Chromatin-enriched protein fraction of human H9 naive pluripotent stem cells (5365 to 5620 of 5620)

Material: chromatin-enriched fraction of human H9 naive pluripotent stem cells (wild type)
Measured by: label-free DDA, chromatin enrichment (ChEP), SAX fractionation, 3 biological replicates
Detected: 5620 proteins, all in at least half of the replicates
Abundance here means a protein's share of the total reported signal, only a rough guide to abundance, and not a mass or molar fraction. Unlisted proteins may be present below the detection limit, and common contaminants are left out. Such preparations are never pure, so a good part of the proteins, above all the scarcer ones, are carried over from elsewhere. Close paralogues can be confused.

| rank | gene name | description | abundance (ppm) | seen in |
| --- | --- | --- | --- | --- |
| 5365 | CENPT | Centromere protein T | 5.6 | 3/3 |
| 5366 | TNFAIP3 | Tumor necrosis factor alpha-induced protein 3 | 5.5 | 2/3 |
| 5367 | NDUFAF2 | NADH dehydrogenase [ubiquinone] 1 alpha subcomplex assembly factor 2 | 5.5 | 2/3 |
| 5368 | SFR1 | Swi5-dependent recombination DNA repair protein 1 homolog | 5.5 | 2/3 |
| 5369 | ZFP42 | Zinc finger protein 42 homolog | 5.5 | 2/3 |
| 5370 | TMX3 | Protein disulfide-isomerase TMX3 | 5.5 | 3/3 |
| 5371 | COMTD1 | Catechol O-methyltransferase domain-containing protein 1 | 5.5 | 2/3 |
| 5372 | USP42 | Ubiquitin carboxyl-terminal hydrolase 42 | 5.5 | 3/3 |
| 5373 | RALGPS2 | Ras-specific guanine nucleotide-releasing factor RalGPS2 | 5.5 | 2/3 |
| 5374 | RAB2B | Ras-related protein Rab-2B | 5.5 | 2/3 |
| 5375 | USP1 | Ubiquitin carboxyl-terminal hydrolase 1 | 5.5 | 3/3 |
| 5376 | RCCD1 | RCC1 domain-containing protein 1 | 5.5 | 3/3 |
| 5377 | ANKRD40 | Ankyrin repeat domain-containing protein 40 | 5.5 | 3/3 |
| 5378 | ZNF507 | Zinc finger protein 507 | 5.4 | 3/3 |
| 5379 | DBF4 | Protein DBF4 homolog A | 5.4 | 2/3 |
| 5380 | VPS54 | Vacuolar protein sorting-associated protein 54 | 5.4 | 2/3 |
| 5381 | SMYD4 | Protein-lysine N-methyltransferase SMYD4 | 5.4 | 3/3 |
| 5382 | LNX1 | E3 ubiquitin-protein ligase LNX | 5.4 | 2/3 |
| 5383 | ZC3H12A | Endoribonuclease ZC3H12A | 5.4 | 2/3 |
| 5384 | ZNF770 | Zinc finger protein 770 | 5.4 | 3/3 |
| 5385 | SACS | Sacsin | 5.4 | 2/3 |
| 5386 | IRF2BP2 | Interferon regulatory factor 2-binding protein 2 | 5.4 | 3/3 |
| 5387 | TPD52L1 | Tumor protein D53 | 5.4 | 3/3 |
| 5388 | GKAP1 | G kinase-anchoring protein 1 | 5.4 | 3/3 |
| 5389 | TMED1 | Transmembrane emp24 domain-containing protein 1 | 5.4 | 3/3 |
| 5390 | IFT140 | Intraflagellar transport protein 140 homolog | 5.4 | 3/3 |
| 5391 | ZNF93 | Zinc finger protein 93 | 5.4 | 3/3 |
| 5392 | TRIM39 | E3 ubiquitin-protein ligase TRIM39 | 5.4 | 2/3 |
| 5393 | GMNN | Geminin | 5.4 | 3/3 |
| 5394 | TAOK2 | Serine/threonine-protein kinase TAO2 | 5.4 | 3/3 |
| 5395 | RPS29 | Small ribosomal subunit protein uS14 | 5.4 | 3/3 |
| 5396 | ZNF428 | Zinc finger protein 428 | 5.3 | 3/3 |
| 5397 | RASGRP2 | RAS guanyl-releasing protein 2 | 5.3 | 2/3 |
| 5398 | MCM9 | DNA helicase MCM9 | 5.3 | 3/3 |
| 5399 | OBI1 | ORC ubiquitin ligase 1 | 5.3 | 2/3 |
| 5400 | ZFYVE19 | Abscission/NoCut checkpoint regulator | 5.3 | 3/3 |
| 5401 | CAMKV | CaM kinase-like vesicle-associated protein | 5.3 | 2/3 |
| 5402 | NSUN4 | 5-cytosine rRNA methyltransferase NSUN4 | 5.3 | 3/3 |
| 5403 | IP6K1 | Inositol hexakisphosphate kinase 1 | 5.3 | 3/3 |
| 5404 | B3GAT3 | Galactosylgalactosylxylosylprotein 3-beta-glucuronosyltransferase 3 | 5.2 | 2/3 |
| 5405 | LNPK | Endoplasmic reticulum junction formation protein lunapark | 5.2 | 2/3 |
| 5406 | MARF1 | Meiosis regulator and mRNA stability factor 1 | 5.2 | 3/3 |
| 5407 | SCAI | Protein SCAI | 5.2 | 2/3 |
| 5408 | RALGAPA2 | Ral GTPase-activating protein subunit alpha-2 | 5.2 | 2/3 |
| 5409 | MAP1A | Microtubule-associated protein 1A | 5.2 | 3/3 |
| 5410 | PRRX2 | Paired mesoderm homeobox protein 2 | 5.2 | 2/3 |
| 5411 | FIG4 | Polyphosphoinositide phosphatase | 5.2 | 3/3 |
| 5412 | CCDC85C | Coiled-coil domain-containing protein 85C | 5.1 | 3/3 |
| 5413 | KIAA1468 | RAB11-binding protein RELCH | 5.1 | 3/3 |
| 5414 | INIP | SOSS complex subunit C | 5.1 | 3/3 |
| 5415 | ID1 | DNA-binding protein inhibitor ID-1 | 5.1 | 2/3 |
| 5416 | ZGRF1 | 5'-3' DNA helicase ZGRF1 | 5.1 | 3/3 |
| 5417 | IGFBP2 | Insulin-like growth factor-binding protein 2 | 5.1 | 3/3 |
| 5418 | DCAF4 | DDB1- and CUL4-associated factor 4 | 5 | 3/3 |
| 5419 | DHRS7B | Dehydrogenase/reductase SDR family member 7B | 5 | 2/3 |
| 5420 | TEX264 | Testis-expressed protein 264 | 5 | 2/3 |
| 5421 | NUDT11/NUDT10 | Diphosphoinositol polyphosphate phosphohydrolase 3-beta | 5 | 2/3 |
| 5422 | ATG101 | Autophagy-related protein 101 | 5 | 2/3 |
| 5423 | SLC25A16 | Solute carrier family 25 member 16 | 4.9 | 3/3 |
| 5424 | CFAP410 | Cilia- and flagella-associated protein 410 | 4.9 | 2/3 |
| 5425 | RPS6KB2 | Ribosomal protein S6 kinase beta-2 | 4.9 | 3/3 |
| 5426 | WNK2 | Serine/threonine-protein kinase WNK2 | 4.9 | 3/3 |
| 5427 | FOXM1 | Forkhead box protein M1 | 4.9 | 2/3 |
| 5428 | SDHC | Succinate dehydrogenase cytochrome b560 subunit, mitochondrial | 4.9 | 2/3 |
| 5429 | POGLUT3 | Protein O-glucosyltransferase 3 | 4.9 | 2/3 |
| 5430 | MUTYH | Adenine DNA glycosylase | 4.9 | 2/3 |
| 5431 | AP5M1 | AP-5 complex subunit mu-1 | 4.9 | 2/3 |
| 5432 | FAR1 | Fatty acyl-CoA reductase 1 | 4.9 | 3/3 |
| 5433 | CPEB2/CPEB3/CPEB4 | Cytoplasmic polyadenylation element-binding protein 2 | 4.8 | 2/3 |
| 5434 | HINT3 | Adenosine 5'-monophosphoramidase HINT3 | 4.8 | 2/3 |
| 5435 | WRAP73 | WD repeat-containing protein WRAP73 | 4.8 | 2/3 |
| 5436 | ZSWIM3 | Zinc finger SWIM domain-containing protein 3 | 4.7 | 2/3 |
| 5437 | ZFYVE26 | Zinc finger FYVE domain-containing protein 26 | 4.7 | 2/3 |
| 5438 | DIABLO | Diablo IAP-binding mitochondrial protein | 4.7 | 3/3 |
| 5439 | FHL2 | Four and a half LIM domains protein 2 | 4.7 | 3/3 |
| 5440 | ELP6 | Elongator complex protein 6 | 4.7 | 3/3 |
| 5441 | WDR76 | WD repeat-containing protein 76 | 4.7 | 3/3 |
| 5442 | FAM111B | Serine protease FAM111B | 4.6 | 2/3 |
| 5443 | TAF12 | Transcription initiation factor TFIID subunit 12 | 4.6 | 2/3 |
| 5444 | CYTH3/CYTH1 | Cytohesin-3 | 4.6 | 2/3 |
| 5445 | COA4 | Cytochrome c oxidase assembly factor 4 homolog, mitochondrial | 4.6 | 2/3 |
| 5446 | EFR3A | Protein EFR3 homolog A | 4.6 | 2/3 |
| 5447 | ZBTB1 | Zinc finger and BTB domain-containing protein 1 | 4.6 | 2/3 |
| 5448 | TIMMDC1 | Complex I assembly factor TIMMDC1, mitochondrial | 4.6 | 2/3 |
| 5449 | FAM83B | Protein FAM83B | 4.6 | 3/3 |
| 5450 | FNBP1 | Formin-binding protein 1 | 4.6 | 3/3 |
| 5451 | ZDBF2 | DBF4-type zinc finger-containing protein 2 | 4.6 | 2/3 |
| 5452 | PTOV1 | Prostate tumor-overexpressed gene 1 protein | 4.5 | 2/3 |
| 5453 | ARHGAP21 | Rho GTPase-activating protein 21 | 4.5 | 2/3 |
| 5454 | AAMDC | Mth938 domain-containing protein | 4.5 | 2/3 |
| 5455 | TYW1 | S-adenosyl-L-methionine-dependent tRNA 4-demethylwyosine synthase TYW1 | 4.5 | 3/3 |
| 5456 | PBX2 | Pre-B-cell leukemia transcription factor 2 | 4.5 | 2/3 |
| 5457 | NUDT12 | NAD-capped RNA hydrolase NUDT12 | 4.5 | 2/3 |
| 5458 | IFITM1 | Interferon induced transmembrane protein 1 (9-27), isoform CRA_a | 4.5 | 2/3 |
| 5459 | NEK6 | Serine/threonine-protein kinase Nek6 | 4.4 | 3/3 |
| 5460 | ZNF579 | Zinc finger protein 579 | 4.4 | 3/3 |
| 5461 | ZNF600 | Zinc finger protein 600 | 4.4 | 3/3 |
| 5462 | TOPORS | E3 ubiquitin-protein ligase Topors | 4.4 | 3/3 |
| 5463 | DNPH1 | 5-hydroxymethyl-dUMP N-hydrolase | 4.4 | 3/3 |
| 5464 | OSBPL1A | Oxysterol-binding protein-related protein 1 | 4.4 | 2/3 |
| 5465 | COPS8 | COP9 signalosome complex subunit 8 | 4.4 | 3/3 |
| 5466 | AK3 | GTP:AMP phosphotransferase AK3, mitochondrial | 4.4 | 3/3 |
| 5467 | NSUN6 | tRNA (cytosine(72)-C(5))-methyltransferase NSUN6 | 4.4 | 2/3 |
| 5468 | KMT5C | Histone-lysine N-methyltransferase KMT5C | 4.3 | 3/3 |
| 5469 | ACSF3 | Malonate--CoA ligase ACSF3, mitochondrial | 4.3 | 2/3 |
| 5470 | MAP7 | Ensconsin | 4.3 | 2/3 |
| 5471 | MACO1 | Macoilin | 4.3 | 2/3 |
| 5472 | ZMYM6 | Zinc finger MYM-type protein 6 | 4.3 | 3/3 |
| 5473 | KHNYN | Protein KHNYN | 4.3 | 3/3 |
| 5474 | FBXO3 | F-box only protein 3 | 4.3 | 3/3 |
| 5475 | MARCKSL1 | MARCKS-related protein | 4.3 | 3/3 |
| 5476 | ZNF724 | Zinc finger protein 724 | 4.2 | 3/3 |
| 5477 | CDIPT | CDP-diacylglycerol--inositol 3-phosphatidyltransferase | 4.2 | 2/3 |
| 5478 | GNPTAB | N-acetylglucosamine-1-phosphotransferase subunits alpha/beta | 4.2 | 2/3 |
| 5479 | DAPK1 | Death-associated protein kinase 1 | 4.2 | 2/3 |
| 5480 | REPS2 | RalBP1-associated Eps domain-containing protein 2 | 4.2 | 3/3 |
| 5481 | ZNF444 | Zinc finger protein 444 | 4.2 | 3/3 |
| 5482 | USP33 | Ubiquitin carboxyl-terminal hydrolase 33 | 4.2 | 2/3 |
| 5483 | NDUFC2 | NADH dehydrogenase [ubiquinone] 1 subunit C2 | 4.1 | 3/3 |
| 5484 | STARD7 | StAR-related lipid transfer protein 7, mitochondrial | 4.1 | 2/3 |
| 5485 | YJU2B | Probable splicing factor YJU2B | 4.1 | 2/3 |
| 5486 | PHF20 | PHD finger protein 20 | 4.1 | 2/3 |
| 5487 | RUFY2 | RUN and FYVE domain-containing protein 2 | 4.1 | 2/3 |
| 5488 | TCEANC2 | Transcription elongation factor A N-terminal and central domain-containing protein 2 | 4.1 | 2/3 |
| 5489 | ITPKC | Inositol-trisphosphate 3-kinase C | 4.1 | 2/3 |
| 5490 | EHBP1L1 | EH domain-binding protein 1-like protein 1 | 4.1 | 2/3 |
| 5491 | C1orf198 | Uncharacterized protein C1orf198 | 4 | 2/3 |
| 5492 | LIN54 | Protein lin-54 homolog | 4 | 3/3 |
| 5493 | MRPL18 | Large ribosomal subunit protein uL18m | 4 | 3/3 |
| 5494 | PITPNC1 | Cytoplasmic phosphatidylinositol transfer protein 1 | 4 | 2/3 |
| 5495 | ZNF460 | Zinc finger protein 460 | 4 | 3/3 |
| 5496 | CENATAC | Centrosomal AT-AC splicing factor | 4 | 3/3 |
| 5497 | ARHGAP44 | Rho GTPase-activating protein 44 | 4 | 2/3 |
| 5498 | C19orf53 | Leydig cell tumor 10 kDa protein homolog | 4 | 3/3 |
| 5499 | PODXL | Podocalyxin | 4 | 2/3 |
| 5500 | FANCL | E3 ubiquitin-protein ligase FANCL | 4 | 2/3 |
| 5501 | C18orf21 | UPF0711 protein C18orf21 | 3.9 | 3/3 |
| 5502 | KIAA0930 | Uncharacterized protein KIAA0930 | 3.9 | 3/3 |
| 5503 | BRIP1 | Fanconi anemia group J protein | 3.9 | 2/3 |
| 5504 | SASH1 | SAM and SH3 domain-containing protein 1 | 3.9 | 2/3 |
| 5505 | SUMO3 | Small ubiquitin-related modifier 3 | 3.9 | 3/3 |
| 5506 | PIBF1 | Progesterone-induced-blocking factor 1 | 3.8 | 2/3 |
| 5507 | GATB | Glutamyl-tRNA(Gln) amidotransferase subunit B, mitochondrial | 3.8 | 2/3 |
| 5508 | TRIR | Telomerase RNA component interacting RNase | 3.8 | 3/3 |
| 5509 | C14orf119 | Uncharacterized protein C14orf119 | 3.8 | 2/3 |
| 5510 | FSD1 | Fibronectin type III and SPRY domain-containing protein 1 | 3.8 | 2/3 |
| 5511 | ZNF667 | Zinc finger protein 667 | 3.8 | 3/3 |
| 5512 | PHKA2 | Phosphorylase b kinase regulatory subunit alpha, liver isoform | 3.8 | 2/3 |
| 5513 | ZNF675 | Zinc finger protein 675 | 3.8 | 3/3 |
| 5514 | KIF17 | Kinesin-like protein KIF17 | 3.7 | 2/3 |
| 5515 | ANKRD27 | Ankyrin repeat domain-containing protein 27 | 3.7 | 2/3 |
| 5516 | PYROXD1 | Pyridine nucleotide-disulfide oxidoreductase domain-containing protein 1 | 3.7 | 2/3 |
| 5517 | CSPP1 | Centrosome and spindle pole-associated protein 1 | 3.7 | 2/3 |
| 5518 | GALNT13 | Polypeptide N-acetylgalactosaminyltransferase 13 | 3.7 | 2/3 |
| 5519 | JADE1 | Protein Jade-1 | 3.7 | 3/3 |
| 5520 | PRMT6 | Protein arginine N-methyltransferase 6 | 3.7 | 3/3 |
| 5521 | VAMP3/VAMP2 | Vesicle-associated membrane protein 3 | 3.6 | 2/3 |
| 5522 | LCLAT1 | Lysocardiolipin acyltransferase 1 | 3.6 | 3/3 |
| 5523 | NFX1 | Transcriptional repressor NF-X1 | 3.6 | 2/3 |
| 5524 | FRA10AC1 | Protein FRA10AC1 | 3.6 | 2/3 |
| 5525 | PANK2 | Pantothenate kinase 2, mitochondrial | 3.6 | 2/3 |
| 5526 | ETV3 | ETS translocation variant 3 | 3.6 | 3/3 |
| 5527 | SIKE1 | Suppressor of IKBKE 1 | 3.5 | 2/3 |
| 5528 | GMIP | GEM-interacting protein | 3.5 | 2/3 |
| 5529 | CLMN | Calmin | 3.5 | 3/3 |
| 5530 | DGKQ | Diacylglycerol kinase theta | 3.5 | 2/3 |
| 5531 | ZNF646 | Zinc finger protein 646 | 3.5 | 3/3 |
| 5532 | RAB28 | Ras-related protein Rab-28 | 3.4 | 2/3 |
| 5533 | RAD51AP1 | RAD51-associated protein 1 | 3.4 | 3/3 |
| 5534 | POLL | DNA polymerase lambda | 3.4 | 2/3 |
| 5535 | SLC16A3 | Monocarboxylate transporter 4 | 3.3 | 2/3 |
| 5536 | OVOL2 | Transcription factor Ovo-like 2 | 3.3 | 2/3 |
| 5537 | AMACR | Alpha-methylacyl-CoA racemase | 3.2 | 2/3 |
| 5538 | MRM1 | rRNA methyltransferase 1, mitochondrial | 3.1 | 2/3 |
| 5539 | ENTR1 | Endosome-associated-trafficking regulator 1 | 3.1 | 2/3 |
| 5540 | SLC25A24 | Mitochondrial adenyl nucleotide antiporter SLC25A24 | 3 | 2/3 |
| 5541 | TAB2 | TGF-beta-activated kinase 1 and MAP3K7-binding protein 2 | 3 | 2/3 |
| 5542 | FBXO42 | F-box only protein 42 | 3 | 3/3 |
| 5543 | SGO2 | Shugoshin 2 | 3 | 2/3 |
| 5544 | DNAAF2 | Protein kintoun | 3 | 2/3 |
| 5545 | ADAT1 | tRNA-specific adenosine deaminase 1 | 2.9 | 2/3 |
| 5546 | ASAP3 | Arf-GAP with SH3 domain, ANK repeat and PH domain-containing protein 3 | 2.9 | 2/3 |
| 5547 | Q5JXI2 | cDNA FLJ55274, highly similar to Four and a half LIM domains protein 1 | 2.9 | 2/3 |
| 5548 | NDUFS6 | NADH dehydrogenase [ubiquinone] iron-sulfur protein 6, mitochondrial | 2.8 | 3/3 |
| 5549 | INSR | Insulin receptor | 2.8 | 3/3 |
| 5550 | KIRREL1 | Kin of IRRE-like protein 1 | 2.8 | 3/3 |
| 5551 | SLC4A8/SLC4A10 | Electroneutral sodium bicarbonate exchanger 1 | 2.8 | 2/3 |
| 5552 | ZC3HAV1L | Zinc finger CCCH-type antiviral protein 1-like | 2.7 | 2/3 |
| 5553 | C1orf174 | UPF0688 protein C1orf174 | 2.7 | 2/3 |
| 5554 | ZFP62 | Zinc finger protein 62 homolog | 2.7 | 2/3 |
| 5555 | LENG1 | Leukocyte receptor cluster member 1 | 2.7 | 2/3 |
| 5556 | RAD54L | DNA repair and recombination protein RAD54-like | 2.6 | 2/3 |
| 5557 | PDLIM4 | PDZ and LIM domain protein 4 | 2.6 | 2/3 |
| 5558 | SLX4 | Structure-specific endonuclease subunit SLX4 | 2.6 | 2/3 |
| 5559 | SP2 | Transcription factor Sp2 | 2.6 | 3/3 |
| 5560 | GPRASP2/GPRASP1 | G-protein coupled receptor-associated sorting protein 2 | 2.6 | 2/3 |
| 5561 | H2BC26 | Histone H2B type 3-B | 2.5 | 3/3 |
| 5562 | CHD6 | Chromodomain-helicase-DNA-binding protein 6 | 2.5 | 3/3 |
| 5563 | UBE3D | E3 ubiquitin-protein ligase E3D | 2.5 | 2/3 |
| 5564 | GAS2L1 | GAS2-like protein 1 | 2.5 | 2/3 |
| 5565 | SNUPN | Snurportin-1 | 2.5 | 2/3 |
| 5566 | M0QYT0 | RRM domain-containing protein | 2.5 | 2/3 |
| 5567 | CDKL5 | Cyclin-dependent kinase-like 5 | 2.5 | 2/3 |
| 5568 | SEMA4B | Semaphorin-4B | 2.5 | 2/3 |
| 5569 | DDA1 | DET1- and DDB1-associated protein 1 | 2.5 | 2/3 |
| 5570 | ZBTB17 | Zinc finger and BTB domain-containing protein 17 | 2.4 | 2/3 |
| 5571 | FBXL19 | F-box/LRR-repeat protein 19 | 2.4 | 2/3 |
| 5572 | DNAJB2 | DnaJ homolog subfamily B member 2 | 2.4 | 3/3 |
| 5573 | PTMS | Parathymosin | 2.3 | 2/3 |
| 5574 | CHMP2B | Charged multivesicular body protein 2b | 2.3 | 3/3 |
| 5575 | PYGM | Glycogen phosphorylase, muscle form | 2.3 | 2/3 |
| 5576 | FOXH1 | Forkhead box protein H1 | 2.3 | 2/3 |
| 5577 | SLC35E1 | Solute carrier family 35 member E1 | 2.3 | 3/3 |
| 5578 | ZBTB48 | Zinc finger and BTB domain-containing protein 48 | 2.3 | 2/3 |
| 5579 | SLC43A2 | Large neutral amino acids transporter small subunit 4 | 2.3 | 3/3 |
| 5580 | ZNF430 | Zinc finger protein 430 | 2.3 | 2/3 |
| 5581 | PIAS3 | E3 SUMO-protein ligase PIAS3 | 2.3 | 2/3 |
| 5582 | JAK1 | Tyrosine-protein kinase JAK1 | 2.2 | 2/3 |
| 5583 | ZBTB14 | Zinc finger and BTB domain-containing protein 14 | 2.2 | 3/3 |
| 5584 | GTPBP2 | GTP-binding protein 2 | 2.2 | 2/3 |
| 5585 | HDGFL1 | Hepatoma-derived growth factor-like protein 1 | 2.1 | 2/3 |
| 5586 | SCO1 | Protein SCO1 homolog, mitochondrial | 2.1 | 2/3 |
| 5587 | ZNF578 | Zinc finger protein 578 | 2.1 | 2/3 |
| 5588 | BASP1 | Brain acid soluble protein 1 | 2.1 | 2/3 |
| 5589 | SVIL | Supervillin | 2.1 | 3/3 |
| 5590 | ZKSCAN3/ZNF311 | Zinc finger protein with KRAB and SCAN domains 3 | 2 | 2/3 |
| 5591 | ZNF878 | Zinc finger protein 878 | 2 | 2/3 |
| 5592 | ZNF761 | Zinc finger protein 761 | 2 | 2/3 |
| 5593 | ACAD8 | Isobutyryl-CoA dehydrogenase, mitochondrial | 2 | 2/3 |
| 5594 | ZNF639 | Zinc finger protein 639 | 2 | 2/3 |
| 5595 | HMGN4 | High mobility group nucleosome-binding domain-containing protein 4 | 1.9 | 2/3 |
| 5596 | BCL2L12 | Bcl-2-like protein 12 | 1.8 | 2/3 |
| 5597 | NEFH | Neurofilament heavy polypeptide | 1.8 | 2/3 |
| 5598 | ZNF594 | Zinc finger protein 594 | 1.8 | 2/3 |
| 5599 | PPP3CC | Serine/threonine-protein phosphatase 2B catalytic subunit gamma isoform | 1.8 | 2/3 |
| 5600 | DHRS13 | Dehydrogenase/reductase SDR family member 13 | 1.8 | 3/3 |
| 5601 | YIPF5 | Protein YIPF5 | 1.7 | 2/3 |
| 5602 | SDF2 | Stromal cell-derived factor 2 | 1.6 | 2/3 |
| 5603 | ZNF829 | Zinc finger protein 829 | 1.6 | 3/3 |
| 5604 | HMGA2 | High mobility group protein HMGI-C | 1.6 | 3/3 |
| 5605 | MSL2 | E3 ubiquitin-protein ligase MSL2 | 1.6 | 2/3 |
| 5606 | PLEKHA7 | Pleckstrin homology domain-containing family A member 7 | 1.5 | 2/3 |
| 5607 | ELFN1 | Protein ELFN1 | 1.5 | 2/3 |
| 5608 | SREK1IP1 | Protein SREK1IP1 | 1.5 | 2/3 |
| 5609 | ARHGAP32 | Rho GTPase-activating protein 32 | 1.5 | 3/3 |
| 5610 | TSPAN13 | Tetraspanin-13 | 1.5 | 2/3 |
| 5611 | TFE3 | Transcription factor E3 | 1.4 | 2/3 |
| 5612 | PCDH1 | Protocadherin-1 | 1.4 | 2/3 |
| 5613 | TINF2 | TERF1-interacting nuclear factor 2 | 1.3 | 2/3 |
| 5614 | PEX16 | Peroxisomal membrane protein PEX16 | 1.1 | 2/3 |
| 5615 | BLOC1S5 | Biogenesis of lysosome-related organelles complex 1 subunit 5 | 1.1 | 2/3 |
| 5616 | ZNF66 | Zinc finger protein 66 | 0.99 | 2/3 |
| 5617 | KAT6B | Histone acetyltransferase KAT6B | 0.86 | 2/3 |
| 5618 | CEP72 | Centrosomal protein of 72 kDa | 0.83 | 2/3 |
| 5619 | NDUFB7 | NADH dehydrogenase [ubiquinone] 1 beta subcomplex subunit 7 | 0.56 | 2/3 |
| 5620 | ZNF813 | Zinc finger protein 813 | 0.22 | 2/3 |